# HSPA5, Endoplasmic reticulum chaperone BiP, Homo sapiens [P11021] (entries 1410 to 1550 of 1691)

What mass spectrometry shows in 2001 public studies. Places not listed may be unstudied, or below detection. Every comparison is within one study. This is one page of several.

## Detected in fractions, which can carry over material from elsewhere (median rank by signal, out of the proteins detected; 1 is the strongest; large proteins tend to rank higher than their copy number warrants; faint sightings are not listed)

brain, total lysate [#230 of 1100 (1 study)]
HEK293F cells, cytosol [#390 of 2900 (1 study)]
wound fluid, peptide fraction (<30 kDa filtrate) [#210 of 840 (1 study)]
lung, insoluble fraction [#280 of 1400 (1 study)]
frontal cortex, high-speed pellet [#250 of 1100 (1 study)]
blood, depleted of abundant proteins [#200 of 710 (1 study)]
AGS cells, extracellular vesicles [#290 of 1400 (1 study)]
SK-OV-3 cells, extracellular vesicles [#270 of 1200 (1 study)]
natural killer cells, extracellular vesicles [#210 of 700 (1 study)]
A549 cells, nucleus [#310 of 1500 (1 study)]
saliva, extracellular vesicles [#270 of 1100 (1 study)]
substantia nigra, synaptosomes [#270 of 1100 (1 study)]
pancreatic stellate cells, cell surface [#350 of 1800 (1 study)]
brain microvascular endothelial cells, extracellular vesicles (Homo sapiens with Escherichia coli) [#310 of 1200 (1 study)]
placenta, extracellular matrix [#300 of 1100 (1 study)]
NCI-H358 tumoroids, extracellular matrix extract [#460 of 2500 (1 study)]
AGS cells, extracellular vesicles (Homo sapiens with Helicobacter pylori) [#380 of 1600 (1 study)]
ARPE-19 cells, extracellular vesicles [#410 of 1700 (1 study)]
aorta, heparin cation exchange peak [#450 of 1900 (1 study)]
C91/PL cells, virions (Homo sapiens with Human T-lymphotropic virus 1) [#530 of 2100 (1 study)]
urine, extracellular vesicles [#490 of 1700 (5 studies, 120 to 610)]
Expi293F cells, extracellular vesicles [#660 of 2900 (1 study)]
fetal cortex cerebroids, insoluble extracellular matrix fraction [#660 of 2500 (1 study)]
T128 cells, cell surface [#740 of 2800 (1 study)]

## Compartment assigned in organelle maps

endoplasmic reticulum [MRC-5 cells, fibroblasts, HFFF2 cells, U2OS cells, liver, HEK293 cells, SGBS adipocytes, THP-1 cells, iNeurons, CFBE41o- cells, A549 cells]

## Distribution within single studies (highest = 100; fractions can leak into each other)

hCMEC/D3 cells crude membranes 100, hCMEC/D3 cells plasma membrane 59, HBMEC/ciB cells crude membranes 38, HBMEC/ciB cells plasma membrane 23
BT-549 cells 100, HCC1569 cells 98, HCC1187 cells 68, HCC1937 cells 68, down to LCC2 cells 39
hepatocytes 100, Kupffer cells 51, hepatic stellate cells 44, liver sinusoidal endothelial cells 25
foreskin fibroblasts 100, embryonic stem cells 63, embryoid bodies 56
SUP-B15 cells cell surface 100, EBV B lymphoblastoid cells cell surface 71, BV-173 cells cell surface 65, SEM cells cell surface 47, down to BEL-1 cells cell surface 18
stratum corneum 100, epidermis 52, subcutis 20, dermis 8
HL-60 cells 100, PLB-985 cells 79, Kasumi-1 cells 76, Mono-Mac-6 cells 70, down to RS4;11 cells 24
RPMI-7951 cells 100, A375 cells 74, SH-4 cells 73, G-361 cells 64, down to SK-MEL-1 cells 29
TANOUE cells 100, TALL-104 cells 80, CCRF-SB cells 80, MOLT-16 cells 78, down to NALL-1 cells 34
KYSE-270 cells 100, SU.86.86 cells 86, TT cells 76, COR-L24 cells 42
cerebellar cortex 100, spinal cord 95, dorsal subventricular zone 76, cerebellar white matter 74, down to subplate 50
fractions of trophectoderm stem cells: whole 100, nanovesicles 58, extracellular vesicles 39
SK-N-AS cells 100, CAL-33 cells 55, HEK293T cells 39, Jurkat cells 36
RPE1 cells 100, HCT116 cells 84, U2OS cells 76, HEK293T cells 48
HepG2 cells 100, Huh7 cells 59, PLC/PRF/5 cells 55, HuH-6 cells 52, down to HuH-1 cells 28
SK-MEL-147 cells 100, LPS141 cells 86, A431 cells 74, K562 cells 71, down to Jurkat cells 33
cancer-associated fibroblasts culture medium 100, colorectal cancer cell lines culture medium 66, lung cancer cell lines culture medium 65, pancreatic cancer cell lines culture medium 56
PANC-1 cells 100, Panc 10.05 cells 68, SW1990 cells 65, AsPC-1 cells 65, down to HPAC cells 53
HepG2 cells 100, Huh7 cells 59, PLC/PRF/5 cells 55, Huh-6 cells 51, down to HLF cells 27
SH-SY5Y cells 100, NBL-S cells 61, NLF cells 48
GIN28 cells membranes 100, GIN8 cells membranes 44, GIN31 cells membranes 38, astrocytes membranes 33
pancreatic stellate cells 100, PANC-1 and stellate cell co-culture 55, PANC-1 cells 43
OVSAHO cells 100, A2780 cells 60, KURAMOCHI cells 59, NIH:OVCAR-3 cells 57, down to JHOC-5 cells 35
bone marrow reticulocytes 100, reticulocytes 24, red blood cells 18
NOMO-1 cells 100, MOLM-16 cells 76, K562 cells 49
fractions of HEK293T cells: REEP5-positive ER membrane vesicles 100, microsomes 19, whole 9
fractions of HEK293T cells: SEC61b-positive ER membrane vesicles 100, microsomes 21, whole 10
fractions of aorta: anion exchange early peak 100, anion exchange late peak 22, whole extract 21
fractions of aorta: anion exchange late peak 100, whole extract 81, heparin cation exchange peak 14
fractions of MDA-MB-231 cells: motile vesicles 100, large extracellular vesicles 67, blebbisomes 50, small extracellular vesicles 6

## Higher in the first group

22Rv1 prostate cancer cells vs benign RWPE-1 cells, both in MEM, in human 22Rv1 prostate cancer cells vs human RWPE-1 benign prostate epithelial cells: 2.3x (n=3)
tunicamycin vs untreated, in parental cells, in human A375 melanoma cells: 7.1x (n=3, technical repeats)
6-thioguanine vs untreated, in parental cells, in human A375 melanoma cells: 4.4x (n=3, technical repeats)
vemurafenib (24 h) vs untreated, in human A375 melanoma cells: 1.7x (n=3)
CR-1-31-B (10 nM, 36 h) vs DMSO, in human A375 melanoma cells: 1.5x (n=4)
doxycycline-induced EWSR1-FLI1 knockdown vs untreated, in human A673 Ewing sarcoma cells with doxycycline-inducible EWSR1-FLI1 shRNA: 1.8x (n=3)
ulcerative colitis affected area vs control, in ascending colon biopsies from pediatric patients: 2x (n=30)
ulcerative colitis affected area vs non-affected area, in ascending colon biopsies from pediatric patients: 1.8x (n=9)
HIV-1 and SARS-CoV-2 co-infection vs mock, in primary human brain astrocytes cultured from healthy cortical tissue: 1.4x (n=3)
EBV infection (2 days) vs uninfected, in primary B cells isolated from human peripheral blood and cultured: 1.5x (n=3)
EBV infection (4 days) vs uninfected, in primary B cells isolated from human peripheral blood and cultured: 1.4x (n=3)
EBV infection (7 days) vs uninfected, in primary B cells isolated from human peripheral blood and cultured: 1.6x (n=3)
EBV infection (14 days) vs uninfected, in primary B cells isolated from human peripheral blood and cultured: 2.1x (n=3)
EBV infection (28 days) vs uninfected, in primary B cells isolated from human peripheral blood and cultured: 2.4x (n=3)
ARDS vs healthy control, in sorted CD14++CD16- classical blood monocytes of adults: 2.5x (n=4)
activated platelet-rich plasma vs platelet-poor plasma, in blood plasma fractions of elderly patients after depletion of abundant proteins: 2.4x (n=32)
bone marrow (immature) reticulocytes vs circulating reticulocytes, in human bone marrow reticulocytes vs human circulating reticulocytes isolated from peripheral blood: 3.7x (n=4)
50 µM morphine (24 h) vs untreated, in extracellular vesicles released by primary human brain microvascular endothelial cells grown in culture: 1.9x (n=3)
100 µM morphine (24 h) vs untreated, in extracellular vesicles released by primary human brain microvascular endothelial cells grown in culture: 2.1x (n=3)
20 µM E2 vs untreated, in human BT474 breast cancer cells: 1.6x (n=4)
RS-35d (20 µM, 24 h) vs DMSO vehicle, in human BxPC-3 pancreatic ductal adenocarcinoma cells: 3x (n=3)
3D culture vs 2D culture, in human C3A hepatocellular carcinoma cells: 1.7x (n=3)
anti-CD3/CD28 activation (12 h) vs unstimulated, in human CD4+ T cells isolated from peripheral blood: 1.6x (n=3)
1% blood spike-in vs no blood, in cerebrospinal fluid from human donors: 2.3x (n=4)
48 h after BCR stimulation vs before stimulation, in primary chronic lymphocytic leukemia B cells from peripheral blood of patients, cultured ex vivo: 1.7x (n=6)
96 h after BCR stimulation vs before stimulation, in primary chronic lymphocytic leukemia B cells from peripheral blood of patients, cultured ex vivo: 2.5x (n=6)
interferon gamma (600 ng/ml, 48 h) vs DMSO vehicle control, in colorectal cancer patient-derived organoid cells expanded in culture: 2x (n=3)
1% O2 vs 20% O2 for 7 days, in primary human coronary artery endothelial cells cultured for 7 days: 1.6x (n=5)
covalent PIN1 inhibitor CL41 vs DMSO, in cultured human cells: 1.4x (n=2)
STM METTL3 inhibitor vs DMSO, in cultured human cells: 1.5x (n=4)
3D bioreactor vs 2D plate culture, exomeres, in conditioned medium of human DiFi colorectal cancer cells: 2.3x (n=3)
toxic epidermal necrolysis vs healthy skin, in pan-cytokeratin-positive keratinocytes laser-microdissected from FFPE skin biopsies of people: 1.9x (n=5)
HSV-1 infection 36 h vs 0 h, in human gingival fibroblasts cultured in vitro: 1.6x (n=3)
HSV-1 infection 48 h vs 0 h, in human gingival fibroblasts cultured in vitro: 1.6x (n=3)
HSV-1 infection 72 h vs 0 h, in human gingival fibroblasts cultured in vitro: 1.5x (n=3)
5 µM FRB56 vs untreated, in patient-derived GNS166 glioma stem cells cultured as adherent neural stem cell cultures: 1.6x (n=4)
USP18 knockout vs wild type, both treated with IFN, in human HAP1 cells: 1.8x (n=3)
IFNα2a vs untreated, in USP18 knockout, in human HAP1 cells: 1.8x (n=3)
EGFR L858R vs GFP, both with wild-type p53, in serum-free conditioned medium of human HBEC3-KT bronchial epithelial cells: 1.4x (n=3)
auxin-induced UPF1 depletion (15 h) vs DMSO, in human HCT116 cells with auxin-inducible degron-tagged UPF1: 1.5x (n=5)
auxin-induced UPF1 depletion (18 h) vs DMSO, in human HCT116 cells with auxin-inducible degron-tagged UPF1: 1.6x (n=5)
auxin-induced UPF1 depletion (24 h) vs DMSO, in human HCT116 cells with auxin-inducible degron-tagged UPF1: 1.7x (n=4)
E326K GCase overexpression vs empty vector, in human Flp-In T-REx HEK293 cells inducibly expressing V5-FLAG-tagged GCase or empty vector: 2.9x (n=2)
L444P GCase overexpression vs empty vector, in human Flp-In T-REx HEK293 cells inducibly expressing V5-FLAG-tagged GCase or empty vector: 2.5x (n=2)
GTPBP8 knockout vs wild type, in mitochondria isolated from human HEK293 cells: 1.6x (n=3)
MG132 vs DMSO in complete medium, in human HEK293T cells: 1.8x (n=4)
day 12 of hepatogenic differentiation vs day 0 undifferentiated, in human induced pluripotent stem cells undergoing hepatogenic differentiation: 2.1x (n=4)
day 12 of HC3X differentiation vs day 0 undifferentiated, in human induced pluripotent stem cells undergoing hepatogenic differentiation: 2.3x (n=4)
day 20 of HC3X differentiation vs day 0 undifferentiated, in human induced pluripotent stem cells undergoing hepatogenic differentiation: 1.7x (n=4)
vaccinia virus infection (18 h) vs mock, in human HFFF-TERT fibroblasts, cell-surface glycoprotein enrichment: 2x (n=2)
MVA infection with cytosine arabinoside (18 h) vs mock-infected, in human HFFF-TERT telomerase-immortalised foreskin fibroblasts: 1.5x (n=2)
elesclomol with CuCl2 vs vehicle (DMSO), in human HT-1080 fibrosarcoma cells: 1.8x (n=3)
RSL3 vs vehicle (DMSO), in human HT-1080 fibrosarcoma cells: 1.6x (n=3)
PHD2 and GSTP1 double knockout vs control, in human HT29 colorectal cancer cells: 1.7x (n=3)
50 µM mitragynine (24 h) vs DMSO vehicle, in human HT-29 colorectal adenocarcinoma cells: 1.6x (n=5)
MERS-CoV infection (24 h) vs mock, in human Huh7 hepatoma cells: 1.4x (n=3)
dengue virus 2 infection vs mock, in empty-vector control cells, in human Huh7.5 hepatoma cells transduced with lentivirus: 2x (n=5)
day 7 vs day 0 of differentiation, in human imBMEP-A immortalized bone marrow erythroid progenitor cells: 3.5x (n=8)
replicative senescent vs proliferative, both ATP-supplemented, in NP-40-insoluble fraction of human IMR90 lung fibroblasts: 1.6x (n=4)
ATG12 knockout vs wild type, in human H9 embryonic stem cell-derived induced neurons at day 20 of differentiation: 1.3x (n=4)
lesional vs non-lesional skin of psoriasis patients, in laser-microdissected inner epidermis (excluding stratum corneum) of human skin biopsies: 1.7x (n=8)
lesional psoriasis skin vs healthy control skin, in laser-microdissected inner epidermis (excluding stratum corneum) of human skin biopsies: 1.8x (n=8)
day 60 vs day 5 of maturation, wild type, in human iPSC-derived cardiomyocytes: 9.8x (n=3)
iPSC-derived endothelial cells (day 21) vs undifferentiated iPSCs, in human iPSC-derived endothelial cells vs human induced pluripotent stem cells: 2.2x (n=3)
day 4 of differentiation vs day 0 iPSCs, in human Ff-I01 iPSCs differentiated into hepatocyte-like cells in 2D culture: 2.9x (n=2)
day 7 of differentiation vs day 0 iPSCs, in human Ff-I01 iPSCs differentiated into hepatocyte-like cells in 2D culture: 3.1x (n=3)
day 9 of differentiation vs day 0 iPSCs, in human Ff-I01 iPSCs differentiated into hepatocyte-like cells in 2D culture: 2x (n=3)
day 11 of differentiation vs day 0 iPSCs, in human Ff-I01 iPSCs differentiated into hepatocyte-like cells in 2D culture: 3.1x (n=3); this study has 3 more such comparisons
CTL019 CAR-T cells (3 days) vs no CAR-T cells, non-targeting control, in human JeKo-1 mantle cell lymphoma cells with CRISPR activation: 1.8x (n=3)
PMA vs untreated, in SNORD91A-inactivated cells, in human K562 cells with SNORD91A gene inactivated: 1.6x (n=4)
CDS2 knockout vs control sgRNA, in human K562 leukemia cells: 2.2x (n=4)
LIN28A overexpression vs empty vector, in human K562 cells stably transduced with a lentiviral vector: 1.3x (n=3)
polyomavirus BK nephropathy vs stable graft function control, in formalin-fixed paraffin-embedded kidney transplant biopsies from patients: 2.6x (n=5, technical repeats)
differentiation day 3 (72 h) vs proliferating myoblasts (day -1), in immortalized human KM155C25 skeletal muscle satellite cells: 1.4x (n=3)
differentiation day 4 (96 h) vs proliferating myoblasts (day -1), in immortalized human KM155C25 skeletal muscle satellite cells: 1.6x (n=3)
hepatocellular carcinoma vs intrahepatic cholangiocarcinoma on normal liver, in fresh-frozen tumour tissue from patients with liver or bile duct cancers: 1.8x (n=6)
hepatocellular carcinoma tumor vs adjacent non-tumorous liver, in immune cell-depleted cell pellets (tumor, hepatocyte and stromal cells) from liver tissue of patients with hepatocellular carcinoma: 1.6x (n=29)
10 nM R1881 vs ethanol vehicle, in human LNCaP cells grown in charcoal-stripped serum medium: 1.5x (n=3)
compound T (48 h) vs DMSO, in human LNCaP cells: 2.3x (n=3)
lung adenocarcinoma vs matched adjacent normal lung, in surgically resected lung tissue from lung adenocarcinoma patients: 2.2x (n=22)
M1 macrophages vs monocytes, in monocyte-derived myeloid cells from healthy human blood donors vs monocytes from healthy human blood donors: 1.8x (n=3)
TGF-β1 (10 days) vs untreated, in human MCF10A cells: 1.6x (n=2)
FGF2 (24 h) vs control, in human MCF-7 breast cancer cells: 2.1x (n=3)
FGF4 (24 h) vs control, in human MCF-7 breast cancer cells: 1.9x (n=3)
palbociclib (7 days) vs DMSO, in serum-containing medium, in human MDA-MB-231 breast cancer cells: 1.6x (n=2)
palbociclib (7 days) vs DMSO, serum-free medium for the last 24 h, in human MDA-MB-231 breast cancer cells: 1.6x (n=3)